## AFDN – Afadin in Homo sapiens (entries 1 to 248 of 994)

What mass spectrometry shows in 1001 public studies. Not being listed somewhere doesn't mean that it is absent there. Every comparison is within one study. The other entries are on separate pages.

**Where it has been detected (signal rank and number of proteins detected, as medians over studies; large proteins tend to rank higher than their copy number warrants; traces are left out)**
- iPSC-derived retinal pigment epithelium; no. 130 of 7600 (1 study)
- iPSC-derived neuronal cells; no. 130 of 7600 (1 study)
- embryoid bodies; no. 210 of 7200 (1 study)
- iPSC-derived neural cells; no. 240 of 8300 (1 study)
- Hep3B2.1-7 cells; no. 260 of 6600 (1 study)
- NCI-H1568 cells; no. 310 of 7200 (1 study)
- SU.86.86 cells; no. 380 of 7900 (1 study)
- ABC-1 cells; no. 250 of 3300 (1 study)
- urothelial cells (Homo sapiens with BK polyomavirus); no. 400 of 7500 (1 study)
- urothelial cells; no. 400 of 7500 (1 study)
- C3A cells; no. 300 of 3400 (1 study)
- retinal pigment epithelium; no. 440 of 7100 (1 study)
- SNU-423 cells; no. 430 of 6600 (1 study)
- KBM-7 cells; no. 470 of 7500 (1 study)
- GSC456 glioblastoma stem cells; no. 450 of 7000 (1 study)
- HFFF2 cells (Homo sapiens with Human betaherpesvirus 5); no. 470 of 6800 (1 study)
- tumor; no. 460 of 6200 (1 study)
- renal proximal tubular epithelial cells; no. 520 of 7500 (1 study)
- SK-BR-3 cells; no. 460 of 5600 (3 studies, 410 to 1200)
- kidney tubulointerstitium; no. 510 of 6800 (1 study)
- stem cell-derived cerebral organoids; no. 460 of 5600 (1 study)
- COR-L24 cells; no. 580 of 8500 (1 study)
- D283 Med cells; no. 630 of 9600 (1 study)
- renal proximal tubular epithelial cells (Homo sapiens with BK polyomavirus); no. 560 of 7500 (1 study)
- embryonic stem cells; no. 550 of 7100 (6 studies, 500 to 2200)
- small airway; no. 340 of 2600 (1 study)
- RC-K8 cells; no. 660 of 7800 (1 study)
- LS180 cells; no. 790 of 11000 (1 study)
- testis; no. 580 of 5700 (1 study)
- honeycomb cyst airway; no. 460 of 3500 (1 study)
- iPSC-derived cortical neurons; no. 580 of 5500 (2 studies, 220 to 950)
- Huh7 cells (Homo sapiens with SARS coronavirus); no. 650 of 6500 (1 study)
- pancreatic neuroendocrine neoplasm; no. 690 of 7000 (1 study)
- A549-ACE2 cells (Homo sapiens with Severe acute respiratory syndrome-related coronavirus); no. 620 of 5700 (1 study)
- WaGa cells (Homo sapiens with Merkel cell polyomavirus); no. 540 of 4200 (1 study)
- prefrontal cortex; no. 770 of 8500 (1 study)
- luminal progenitor cells; no. 640 of 5800 (1 study)
- HFFF-TERT fibroblasts (Homo sapiens with Human betaherpesvirus 5); no. 700 of 7000 (2 studies, 440 to 960)
- bronchial epithelial cells (Homo sapiens with Severe acute respiratory syndrome coronavirus 2); no. 630 of 5400 (1 study)
- PeTa cells; no. 540 of 3700 (1 study)
- pluripotent stem cell-derived neurons; no. 570 of 4100 (1 study)
- kidney cortex; no. 710 of 6200 (1 study)
- bronchial epithelial cells (Homo sapiens with Severe acute respiratory syndrome-related coronavirus); no. 670 of 5400 (1 study)
- cultured breast cell line; no. 780 of 6900 (1 study)
- BT-20 cells; no. 870 of 8100 (1 study)
- MEL202 R625G-DEG cells; no. 860 of 7900 (1 study)
- kidney tubules; no. 680 of 5000 (1 study)
- NALM-6 cells; no. 890 of 8100 (1 study)
- BeWo b30 cells; no. 620 of 4000 (1 study)
- MDA-MB-468 cells; no. 790 of 6200 (4 studies, 520 to 1100)
- HEK293T cells (Homo sapiens with Severe acute respiratory syndrome coronavirus 2); no. 750 of 5200 (1 study)
- pancreatic cancer cell lines; no. 610 of 3500 (1 study)
- fibroblasts (Homo sapiens with human cytomegalovirus); no. 840 of 6600 (1 study)
- stem cell-derived islets; no. 720 of 4700 (1 study)
- 293T cells (Homo sapiens with Severe acute respiratory syndrome coronavirus 2); no. 930 of 7600 (1 study)
- KYSE-270 cells; no. 980 of 8300 (1 study)
- SNU-C5 cells (Homo sapiens with Escherichia coli); no. 1000 of 9100 (1 study)
- nasal epithelium ALI culture; no. 720 of 4300 (1 study)
- metastatic tumor; no. 500 of 2100 (1 study)
- MKL-1 cells (Homo sapiens with Merkel cell polyomavirus); no. 690 of 3900 (1 study)
- fibroblasts (Homo sapiens with Murine respirovirus); no. 940 of 7300 (1 study)
- nasal mucosa; no. 710 of 4000 (1 study)
- foreskin fibroblasts; no. 960 of 7200 (1 study)
- H226 cells; no. 630 of 3100 (1 study)
- N/TERT-1 keratinocytes; no. 930 of 6900 (1 study)
- Expi293F cells; no. 660 of 3400 (1 study)
- iPS cells; no. 660 of 3400 (5 studies, 420 to 1800)
- nasal epithelium ALI culture (Homo sapiens with Severe acute respiratory syndrome coronavirus 2); no. 750 of 4300 (1 study)
- JJN-3 cells; no. 1100 of 8400 (1 study)
- SNU-C5 cells; no. 1000 of 8000 (1 study)
- dermal microvascular endothelial cells; no. 960 of 6700 (2 studies, 330 to 1600)
- intestinal epithelial cell monolayers; no. 870 of 5500 (1 study)
- medulloblastoma; no. 1000 of 7700 (2 studies, 890 to 1200)
- placenta barrier model; no. 980 of 7000 (1 study)
- pancreatic islets; no. 830 of 4700 (3 studies, 530 to 1500)
- TIG-3 cells; no. 1000 of 6700 (1 study)
- T2 cells; no. 840 of 4700 (1 study)
- Huh7 cells (Homo sapiens with MERS coronavirus); no. 1000 of 6900 (1 study)
- ovarian clear cell carcinoma cells; no. 970 of 6100 (1 study)
- Calu-3 cells (Homo sapiens with Severe acute respiratory syndrome coronavirus 2); no. 1100 of 7400 (4 studies, 300 to 1700)
- iPSC-derived neurons; no. 1000 of 6800 (6 studies, 320 to 2100)
- Calu-3 cells; no. 1100 of 7400 (2 studies, 820 to 1300)
- enteroids; no. 1000 of 6300 (1 study)
- OVCAR-8 cells; no. 1000 of 6300 (2 studies, 890 to 1100)
- H9 embryonic stem cells; no. 860 of 4600 (1 study)
- cortical organoids; no. 890 of 4900 (4 studies, 530 to 1100)
- SK-MEL-28 cells; no. 1300 of 11000 (1 study)
- fibroblasts (Homo sapiens with Human betaherpesvirus 5); no. 1100 of 6900 (1 study)
- 1BR3-hTERT cells; no. 1100 of 7400 (1 study)
- Panc 10.05 cells; no. 950 of 5500 (1 study)
- iPSC-derived cardiac cells; no. 1100 of 6800 (1 study)
- CA1 region of hippocampus; no. 940 of 5300 (1 study)
- SKOV3-IP1 cells; no. 1000 of 6300 (1 study)
- A-498 cells; no. 1100 of 7400 (1 study)
- colon goblet cells; no. 1100 of 6800 (1 study)
- medulloblastoma tumor; no. 1200 of 8300 (1 study)
- induced neurons; no. 1000 of 5900 (5 studies, 190 to 1200)
- TT cells; no. 1200 of 8100 (1 study)
- ERα-CALUX cells; no. 920 of 4700 (1 study)
- HLE-B3 cells; no. 920 of 4600 (1 study)
- HepAD38 cells; no. 900 of 4400 (1 study)
- HFFF2 cells; no. 1100 of 6700 (1 study)
- K029A cells; no. 1100 of 6600 (1 study)
- mesangial cells; no. 1100 of 6800 (1 study)
- induced pluripotent stem cells; no. 1200 of 7000 (20 studies, middle half 690 to 1400)
- lentoid bodies; no. 1300 of 8700 (1 study)
- LNCaP AI cells; no. 1200 of 6700 (1 study)
- A549-ACE2 cells; no. 1100 of 5700 (3 studies, 610 to 1500)
- A549-ACE2 cells (Homo sapiens with Severe acute respiratory syndrome coronavirus 2); no. 1100 of 5700 (3 studies, 610 to 1500)
- entorhinal cortex; no. 990 of 4800 (1 study)
- NUGC cells; no. 680 of 2200 (1 study)
- HEK293T cells; no. 1000 of 5300 (45 studies, middle half 640 to 1900)
- choroid plexus organoids; no. 1200 of 6300 (1 study)
- liver spheroids; no. 880 of 3600 (2 studies, 830 to 920)
- meningioma; no. 480 of 1100 (1 study)
- mammary epithelial and breast cancer cell lines; no. 960 of 4300 (1 study)
- 293T cells; no. 1100 of 5400 (2 studies, 930 to 1200)
- low-grade serous ovarian carcinoma cell lines; no. 1100 of 5500 (1 study)
- fibroblasts; no. 1300 of 7300 (3 studies, 970 to 3200)
- organotypic epidermis; no. 1200 of 6700 (1 study)
- Ishikawa cells; no. 1100 of 5400 (2 studies, 840 to 1400)
- cancer cell lines; no. 1300 of 6900 (2 studies, 960 to 1500)
- KURAMOCHI cells; no. 1100 of 5100 (1 study)
- Caco-2 cells (Homo sapiens with Severe acute respiratory syndrome coronavirus 2); no. 1100 of 5100 (4 studies, 660 to 1400)
- cervical squamous cell carcinoma cells; no. 1200 of 6300 (1 study)
- NCI-H929 cells; no. 1400 of 8500 (1 study)
- ovarian carcinoma; no. 1000 of 4400 (1 study)
- neural stem cells; no. 1400 of 8400 (2 studies, 1200 to 1600)
- mesenchymal stem cells; no. 1300 of 6900 (2 studies, 1200 to 1500)
- MDA-MB-231-LM2 cells; no. 1200 of 5600 (1 study)
- MCF10A cells; no. 1300 of 6300 (7 studies, 800 to 2300)
- ovarian tumor; no. 1400 of 7300 (3 studies, 970 to 2300)
- VCaP cells; no. 1300 of 6300 (2 studies, 1000 to 1500)
- midbrain organoids; no. 1100 of 4400 (2 studies, 560 to 1600)
- esophagus; no. 940 of 3400 (5 studies, 490 to 1700)
- gastric cancer cell lines; no. 1400 of 7500 (1 study)
- HCC827 cells; no. 1100 of 4500 (2 studies, 650 to 1500)
- MD55A3 cells; no. 1400 of 7700 (1 study)
- brain organoids (Homo sapiens with Oropouche virus); no. 1200 of 5200 (1 study)
- hepatic progenitor cells; no. 940 of 3400 (1 study)
- Patu-T cells; no. 850 of 2800 (1 study)
- pancreatic tumor; no. 1500 of 8200 (2 studies, 1100 to 1900)
- induced hepatocytes; no. 1300 of 5900 (1 study)
- DKFZ-BT40 cells; no. 1200 of 5600 (1 study)
- A549 cells (Homo sapiens with Simian adenovirus Y25 with Severe acute respiratory syndrome coronavirus 2); no. 1300 of 6400 (1 study)
- spleen; no. 950 of 3200 (1 study)
- JeKo-1 cells; no. 1200 of 5500 (1 study)
- striatum; no. 490 of 840 (1 study)
- soleus muscle; no. 1300 of 5800 (1 study)
- iPSC-derived myoblasts; no. 1300 of 5700 (1 study)
- endothelial cells; no. 1100 of 4300 (1 study)
- frontal lobe; no. 940 of 3000 (1 study)
- lateral ganglionic eminence; no. 480 of 770 (1 study)
- uterine fluid; no. 850 of 2400 (1 study)
- low-grade serous ovarian cancer cells; no. 1000 of 3400 (1 study)
- naive pluripotent stem cells; no. 1100 of 4300 (1 study)
- WM239A cells; no. 1500 of 7200 (1 study)
- MAST109 cells; no. 1600 of 8700 (1 study)
- neural stem cell spheroids; no. 890 of 2600 (1 study)
- H441 cells; no. 1500 of 7600 (3 studies, 1300 to 2100)
- perirhinal cortex; no. 1200 of 4900 (1 study)
- endothelial colony forming cells; no. 1600 of 8300 (1 study)
- Huh7 cells (Homo sapiens with Severe acute respiratory syndrome coronavirus 2); no. 1300 of 5900 (2 studies, 1100 to 1500)
- hESC-derived organoids; no. 1500 of 7200 (1 study)
- UT-7 cells; no. 1300 of 5900 (1 study)
- Caco-2 cells; no. 1200 of 4900 (6 studies, 160 to 2000)
- ARPE-19 cells; no. 1400 of 6600 (2 studies, 260 to 2600)
- SNU-387 cells; no. 1400 of 6300 (2 studies, 660 to 2200)
- telencephalic organoids; no. 1400 of 5900 (1 study)
- aortic endothelial cells; no. 1400 of 6100 (2 studies, 620 to 2200)
- iPSC-derived cardiomyocytes; no. 1200 of 4600 (8 studies, middle half 1100 to 1400)
- dorsal subventricular zone; no. 500 of 770 (1 study)
- trophoblast stem cells; no. 1300 of 5200 (2 studies, 540 to 2000)
- SK-OV-3 cells; no. 1200 of 4400 (4 studies, 1000 to 1700)
- T-REx-293 cells; no. 1500 of 7100 (2 studies, 930 to 2100)
- trophectoderm-like cells; no. 1700 of 8600 (1 study)
- hippocampus; no. 1200 of 4200 (3 studies, 960 to 1900)
- colorectal cancer organoids; no. 1400 of 6200 (3 studies, 370 to 1700)
- subplate; no. 520 of 830 (1 study)
- liver sinusoidal endothelial cells; no. 1500 of 6800 (1 study)
- hippocampal graft (Homo sapiens with Mus musculus); no. 1600 of 7600 (1 study)
- pancreatic duct-like organoids; no. 1200 of 4200 (1 study)
- LPS141 cells; no. 1500 of 6600 (1 study)
- Flp-In T-REx 293 cells; no. 1700 of 8300 (1 study)
- ChiPS4 cells; no. 1100 of 3900 (1 study)
- Huh7 cells; no. 1600 of 7200 (11 studies, middle half 1100 to 2000)
- cerebral organoids; no. 1400 of 5700 (8 studies, middle half 1200 to 1600)
- sperm; no. 1300 of 5000 (3 studies, 780 to 3000)
- cardiac organoids; no. 1400 of 5200 (2 studies, 770 to 2000)
- THP-1 macrophages (Homo sapiens with Vaccinia virus); no. 1600 of 7200 (1 study)
- SU-DIPGXIII cells; no. 980 of 2600 (1 study)
- Ewing sarcoma cells; no. 1600 of 7300 (1 study)
- HPAC cells; no. 1500 of 6100 (1 study)
- A431 cells; no. 1700 of 8000 (2 studies, 1600 to 1900)
- HFFF-TERT fibroblasts; no. 1600 of 6900 (2 studies, 1100 to 2000)
- blood outgrowth endothelial cells; no. 1800 of 8300 (1 study)
- cortical plate; no. 980 of 2600 (1 study)
- intestinal organoid monolayers (Homo sapiens with microbial community); no. 1500 of 6300 (1 study)
- colorectal adenoma; no. 1400 of 5200 (2 studies)
- liver endothelial cells; no. 1800 of 8400 (1 study)
- dermal lymphatic endothelial cells; no. 1300 of 4600 (1 study)
- PNT1A cells; no. 1400 of 5300 (1 study)
- HFFF-TERT fibroblasts (Homo sapiens with Vaccinia virus); no. 1600 of 6900 (2 studies, 1200 to 2100)
- cerebellar white matter; no. 580 of 890 (1 study)
- OECM-1 cells; no. 1600 of 6700 (1 study)
- epithelium overlying fibroblastic foci; no. 990 of 2500 (1 study)
- iPSC-derived dopaminergic neurons; no. 1800 of 8800 (1 study)
- bronchial epithelial cells; no. 1200 of 3700 (3 studies, 730 to 2000)
- patient-derived tumoroids; no. 1600 of 6600 (1 study)
- HepG2 cells; no. 1600 of 6200 (19 studies, middle half 940 to 1900)
- neural progenitor cells; no. 1500 of 5700 (5 studies, 680 to 2300)
- proximal tubular epithelial cells; no. 1600 of 6400 (1 study)
- SW1463 cells; no. 1900 of 8600 (1 study)
- colon cancer cells; no. 1600 of 6100 (1 study)
- cardiac endothelial cells; no. 1800 of 8400 (1 study)
- lung endothelial cells; no. 1800 of 8500 (1 study)
- 1321N1 cells; no. 2100 of 11000 (1 study)
- HepaRG cells; no. 970 of 2300 (2 studies, 650 to 1300)
- LUHMES cells; no. 1400 of 4700 (2 studies, 1100 to 1600)
- heart left ventricle; no. 1500 of 5500 (3 studies, 1400 to 2100)
- internal thoracic artery endothelial cells; no. 1100 of 3000 (1 study)
- SEM cells; no. 1800 of 8100 (1 study)
- AsPC-1 cells; no. 1500 of 5300 (2 studies, 1300 to 1600)
- limbal epithelial stem cells; no. 1300 of 4100 (1 study)
- Merkel cell carcinoma xenograft tumor (Homo sapiens with Mus musculus); no. 2100 of 11000 (1 study)
- colon; no. 1400 of 4400 (5 studies, 790 to 1900)
- 22Rv1 cells; no. 1500 of 5200 (5 studies, 730 to 3500)
- intestine; no. 1000 of 2400 (2 studies, 980 to 1000)
- EOL-1 cells; no. 1600 of 5900 (1 study)
- 92-1 cells; no. 1100 of 2900 (1 study)
- Mast97 cells; no. 1900 of 8700 (1 study)
- HEK293 cells; no. 1600 of 5900 (49 studies, middle half 1000 to 2000)
- pericytes (Homo sapiens with Severe acute respiratory syndrome coronavirus 2); no. 1700 of 6500 (1 study)
- kidney endothelial cells; no. 1900 of 8500 (1 study)
- exocrine pancreas parenchyma; no. 1600 of 5900 (1 study)
- iPSC-derived cardioids; no. 1400 of 4600 (1 study)
- SH-SY5Y cells; no. 1800 of 7500 (13 studies, middle half 1500 to 2700)
- OE33 cells; no. 1400 of 4600 (2 studies, 1400 to 1500)
- liver metastasis; no. 1800 of 7000 (1 study)
- interventricular septum; no. 1600 of 5400 (1 study)
- pericytes (Homo sapiens with Human immunodeficiency virus 1 with Severe acute respiratory syndrome coronavirus 2); no. 1700 of 6500 (1 study)
- epidermis; no. 920 of 1900 (1 study)
- UPMD2 cells; no. 1200 of 3200 (1 study)
- DKFZ-BT66 cells; no. 1600 of 5700 (1 study)
- metastatic pancreatic ductal adenocarcinoma tumor; no. 1800 of 7000 (1 study)
- SCaBER cells; no. 1600 of 5400 (1 study)
- VL-17A cells; no. 1700 of 6100 (1 study)
- urine; no. 1000 of 2300 (2 studies, 570 to 1500)